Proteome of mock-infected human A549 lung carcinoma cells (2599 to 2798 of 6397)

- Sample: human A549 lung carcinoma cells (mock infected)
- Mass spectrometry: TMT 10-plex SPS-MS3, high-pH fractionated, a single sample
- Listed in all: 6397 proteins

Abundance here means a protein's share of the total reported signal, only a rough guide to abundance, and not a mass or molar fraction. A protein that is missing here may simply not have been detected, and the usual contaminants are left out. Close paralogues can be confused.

Rank	Gene	Name	Share (ppm)
2599	WDFY1	WD repeat and FYVE domain-containing protein 1	89
2600	MAPRE2	Microtubule-associated protein RP/EB family member 2	89
2601	IBTK	Inhibitor of Bruton tyrosine kinase	89
2602	VRK2	Serine/threonine-protein kinase VRK2	89
2603	CTDP1	RNA polymerase II subunit A C-terminal domain phosphatase	89
2604	ARHGEF11	Rho guanine nucleotide exchange factor 11	89
2605	ACSF2	Medium-chain acyl-CoA ligase ACSF2, mitochondrial	89
2606	TUBB2B	Tubulin beta-2B chain	89
2607	GNL1	Guanine nucleotide-binding protein-like 1	89
2608	PTER	N-acetyltaurine hydrolase	89
2609	NNMT	Nicotinamide N-methyltransferase	89
2610	CALCOCO2	Calcium-binding and coiled-coil domain-containing protein 2	89
2611	NFX1	Transcriptional repressor NF-X1	89
2612	DNAJB6	DnaJ homolog subfamily B member 6	89
2613	LRRC41	Leucine-rich repeat-containing protein 41	88
2614	PHF14	PHD finger protein 14	88
2615	ECHDC1	Ethylmalonyl-CoA decarboxylase	88
2616	NDUFAF4	NADH dehydrogenase [ubiquinone] 1 alpha subcomplex assembly factor 4	88
2617	STRIP1	Striatin-interacting protein 1	88
2618	PIH1D1	PIH1 domain-containing protein 1	88
2619	M6PR	Cation-dependent mannose-6-phosphate receptor	88
2620	H2AC21	Histone H2A type 2-B	88
2621	CAPZA2	F-actin-capping protein subunit alpha-2	88
2622	PLD1	Phospholipase D1	88
2623	CNBP	CCHC-type zinc finger nucleic acid binding protein	88
2624	PON3	Serum paraoxonase/lactonase 3	88
2625	GALNT4	Polypeptide N-acetylgalactosaminyltransferase 4	88
2626	HACL1	2-hydroxyacyl-CoA lyase 1	88
2627	POLD2	DNA polymerase delta subunit 2	88
2628	NR0B1	Nuclear receptor subfamily 0 group B member 1	88
2629	MAN2C1	Alpha-mannosidase 2C1	88
2630	NIT1	Deaminated glutathione amidase	88
2631	GFPT2	Glutamine--fructose-6-phosphate aminotransferase [isomerizing] 2	88
2632	ADD1	Alpha-adducin	88
2633	TIMM8A	Mitochondrial import inner membrane translocase subunit Tim8 A	88
2634	TRAPPC8	Trafficking protein particle complex subunit 8	88
2635	COQ8B	Atypical kinase COQ8B, mitochondrial	88
2636	ATP7A	Copper-transporting ATPase 1	87
2637	PHF5A	PHD finger-like domain-containing protein 5A	87
2638	MRPL46	Large ribosomal subunit protein mL46	87
2639	RAB8A	Ras-related protein Rab-8A	87
2640	C12orf57	Protein C10	87
2641	DHX8	ATP-dependent RNA helicase DHX8	87
2642	HLA-A	HLA class I histocompatibility antigen, A alpha chain	87
2643	CDCA2	Cell division cycle-associated protein 2	87
2644	NFU1	NFU1 iron-sulfur cluster scaffold homolog, mitochondrial	87
2645	ENOSF1	Mitochondrial enolase superfamily member 1	87
2646	RTN4RL2	Reticulon-4 receptor-like 2	87
2647	SMYD5	Protein-lysine N-trimethyltransferase SMYD5	87
2648	MTPN	Myotrophin	87
2649	SRPK2	SRSF protein kinase 2	87
2650	PHIP	PH-interacting protein	87
2651	EXOSC3	Exosome complex component RRP40	86
2652	ZNF592	Zinc finger protein 592	86
2653	ENO3	Beta-enolase	86
2654	RELCH	RAB11-binding protein RELCH	86
2655	YAP1	Transcriptional coactivator YAP1	86
2656	MRPL44	Large ribosomal subunit protein mL44	86
2657	FAM3C	Protein FAM3C	86
2658	NDRG1	Protein NDRG1	86
2659	SCARB1	Scavenger receptor class B member 1	86
2660	UPP1	Uridine phosphorylase 1	86
2661	CNPY3	Protein canopy homolog 3	86
2662	HSF1	Heat shock factor protein 1	86
2663	STRN4	Striatin-4	86
2664	POLA2	DNA polymerase alpha subunit B	86
2665	KIF2C	Kinesin-like protein KIF2C	86
2666	CNOT2	CCR4-NOT transcription complex subunit 2	86
2667	THOC6	THO complex subunit 6	86
2668	OSBPL11	Oxysterol-binding protein-related protein 11	86
2669	MAP2K1	Dual specificity mitogen-activated protein kinase kinase 1	86
2670	OSBPL9	Oxysterol-binding protein-related protein 9	86
2671	PPP3CA	Protein phosphatase 3 catalytic subunit alpha	86
2672	NDUFB6	NADH dehydrogenase [ubiquinone] 1 beta subcomplex subunit 6	86
2673	LPCAT1	Lysophosphatidylcholine acyltransferase 1	86
2674	PLGRKT	Plasminogen receptor (KT)	86
2675	TANC1	Protein TANC1	85
2676	PPIE	Peptidyl-prolyl cis-trans isomerase E	85
2677	ODR4	Protein odr-4 homolog	85
2678	PSMB6	Proteasome subunit beta type-6	85
2679	NCOA7	Nuclear receptor coactivator 7	85
2680	CPNE8	Copine-8	85
2681	TMA7	Translation machinery-associated protein 7	85
2682	CDC40	Pre-mRNA-processing factor 17	85
2683	PNISR	Arginine/serine-rich protein PNISR	85
2684	ABCB8	Mitochondrial potassium channel ATP-binding subunit	85
2685	RCOR3	REST corepressor 3	85
2686	SMARCD2	SWI/SNF-related matrix-associated actin-dependent regulator of chromatin subfamily D member 2	85
2687	COIL	Coilin	85
2688	JMY	Junction-mediating and -regulatory protein	85
2689	MRPL48	Large ribosomal subunit protein mL48	85
2690	MPI	Mannose-6-phosphate isomerase	85
2691	DNAJB14	DnaJ homolog subfamily B member 14	85
2692	TMED5	Transmembrane emp24 domain-containing protein 5	85
2693	MAP2K6	Dual specificity mitogen-activated protein kinase kinase 6	85
2694	MED16	Mediator of RNA polymerase II transcription subunit 16	85
2695	NPTN	Neuroplastin	85
2696	SPC24	Kinetochore protein Spc24	85
2697	NDUFC2	NADH dehydrogenase [ubiquinone] 1 subunit C2	85
2698	CHP1	Calcineurin B homologous protein 1	84
2699	SRA1	Steroid receptor RNA activator 1	84
2700	PACSIN3	Protein kinase C and casein kinase substrate in neurons protein 3	84
2701	CANT1	Soluble calcium-activated nucleotidase 1	84
2702	RBMS2	RNA-binding motif, single-stranded-interacting protein 2	84
2703	FIS1	Mitochondrial fission 1 protein	84
2704	COPS8	COP9 signalosome complex subunit 8	84
2705	EXD2	Exonuclease 3'-5' domain-containing protein 2	84
2706	MRM3	rRNA methyltransferase 3, mitochondrial	84
2707	MRPL20	Large ribosomal subunit protein bL20m	84
2708	UPF3B	Regulator of nonsense transcripts 3B	84
2709	ALDH6A1	Methylmalonate-semialdehyde/malonate-semialdehyde dehydrogenase [acylating], mitochondrial	84
2710	TSPAN14	Tetraspanin-14	84
2711	METTL1	tRNA (guanine-N(7)-)-methyltransferase	84
2712	PWP1	Periodic tryptophan protein 1 homolog	84
2713	INTS4	Integrator complex subunit 4	84
2714	PMS2	Mismatch repair endonuclease PMS2	84
2715	ADPRS	ADP-ribosylhydrolase ARH3	84
2716	ALG5	Dolichyl-phosphate beta-glucosyltransferase	84
2717	PPP1R21	Protein phosphatase 1 regulatory subunit 21	83
2718	UBAC1	Ubiquitin-associated domain-containing protein 1	83
2719	SNF8	Vacuolar-sorting protein SNF8	83
2720	ERI1	3'-5' exoribonuclease 1	83
2721	LLPH	Protein LLP homolog	83
2722	RRP7A	Ribosomal RNA-processing protein 7 homolog A	83
2723	BRCC3	Lys-63-specific deubiquitinase BRCC36	83
2724	LARS2	Leucine--tRNA ligase, mitochondrial	83
2725	RNF113A	E3 ubiquitin-protein ligase RNF113A	83
2726	MAK16	Protein MAK16 homolog	83
2727	SMARCAL1	SWI/SNF-related matrix-associated actin-dependent regulator of chromatin subfamily A-like protein 1	83
2728	CSTF1	Cleavage stimulation factor subunit 1	83
2729	ARPC1A	Actin-related protein 2/3 complex subunit 1A	83
2730	GAA	Lysosomal alpha-glucosidase	83
2731	WIPF2	WAS/WASL-interacting protein family member 2	83
2732	LRRC8D	Volume-regulated anion channel subunit LRRC8D	83
2733	TAB1	TGF-beta-activated kinase 1 and MAP3K7-binding protein 1	83
2734	ZC3HC1	Zinc finger C3HC-type protein 1	83
2735	UFC1	Ubiquitin-fold modifier-conjugating enzyme 1	83
2736	CAVIN2	Caveolae-associated protein 2	83
2737	AAK1	AP2-associated protein kinase 1	83
2738	GALNT10	Polypeptide N-acetylgalactosaminyltransferase 10	83
2739	IFIT5	Interferon-induced protein with tetratricopeptide repeats 5	82
2740	MRRF	Ribosome-recycling factor, mitochondrial	82
2741	PCF11	Pre-mRNA cleavage complex 2 protein Pcf11	82
2742	CSTF2	Cleavage stimulation factor subunit 2	82
2743	GMPPB	Mannose-1-phosphate guanylyltransferase catalytic subunit beta	82
2744	LRWD1	Leucine-rich repeat and WD repeat-containing protein 1	82
2745	GULP1	PTB domain-containing engulfment adapter protein 1	82
2746	ABI1	Abl interactor 1	82
2747	MAD2L1	Mitotic spindle assembly checkpoint protein MAD2A	82
2748	OGFR	Opioid growth factor receptor	82
2749	DIAPH3	Protein diaphanous homolog 3	82
2750	CGGBP1	CGG triplet repeat-binding protein 1	82
2751	PDCD6	Programmed cell death protein 6	82
2752	RB1CC1	RB1-inducible coiled-coil protein 1	82
2753	NXN	Nucleoredoxin	82
2754	RAP1GAP	Rap1 GTPase-activating protein 1	82
2755	ORC3	Origin recognition complex subunit 3	82
2756	ANKRD28	Serine/threonine-protein phosphatase 6 regulatory ankyrin repeat subunit A	82
2757	ZWINT	Outer kinetochore KNL1 complex subunit ZWINT	82
2758	SETDB1	Histone-lysine N-methyltransferase SETDB1	82
2759	ZNHIT6	Box C/D snoRNA protein 1	81
2760	UBR1	E3 ubiquitin-protein ligase UBR1	81
2761	CDK5RAP1	Mitochondrial tRNA methylthiotransferase CDK5RAP1	81
2762	UBE2Q1	Ubiquitin-conjugating enzyme E2 Q1	81
2763	ENO2	Gamma-enolase	81
2764	CKS1B	Cyclin-dependent kinases regulatory subunit 1	81
2765	HPS5	BLOC-2 complex member HPS5	81
2766	SPINT2	Kunitz-type protease inhibitor 2	81
2767	TOMM22	Mitochondrial import receptor subunit TOM22 homolog	81
2768	TMCO1	Calcium load-activated calcium channel	81
2769	MAP7D3	MAP7 domain-containing protein 3	81
2770	RPS6KA1	Ribosomal protein S6 kinase alpha-1	81
2771	RICTOR	Rapamycin-insensitive companion of mTOR	81
2772	SFSWAP	Splicing factor, suppressor of white-apricot homolog	81
2773	PCIF1	mRNA (2'-O-methyladenosine-N(6)-)-methyltransferase	81
2774	TRUB1	Pseudouridylate synthase TRUB1	81
2775	IKBKB	Inhibitor of nuclear factor kappa-B kinase subunit beta	81
2776	TTLL12	Tubulin--tyrosine ligase-like protein 12	81
2777	MFN2	Mitofusin-2	81
2778	OARD1	ADP-ribose glycohydrolase OARD1	81
2779	PTGR2	Prostaglandin reductase 2	81
2780	ARMC9	LisH domain-containing protein ARMC9	81
2781	DHCR7	7-dehydrocholesterol reductase	81
2782	COA6	Cytochrome c oxidase assembly factor 6 homolog	81
2783	WDR77	Methylosome protein WDR77	81
2784	FLYWCH2	FLYWCH family member 2	81
2785	C11orf54	Ester hydrolase C11orf54	81
2786	GSTM3	Glutathione S-transferase Mu 3	81
2787	TRAM1	Translocating chain-associated membrane protein 1	81
2788	POLR2L	DNA-directed RNA polymerases I, II, and III subunit RPABC5	80
2789	FAM162A	Protein FAM162A	80
2790	RASSF2	Ras association domain-containing protein 2	80
2791	SAP18	Histone deacetylase complex subunit SAP18	80
2792	UQCRH	Cytochrome b-c1 complex subunit 6, mitochondrial	80
2793	CNOT7	CCR4-NOT transcription complex subunit 7	80
2794	SLC12A4	Solute carrier family 12 member 4	80
2795	CEP131	Centrosomal protein of 131 kDa	80
2796	TUT7	Terminal uridylyltransferase 7	80
2797	ICE2	Little elongation complex subunit 2	80
2798	MAP3K7	Mitogen-activated protein kinase kinase kinase 7	80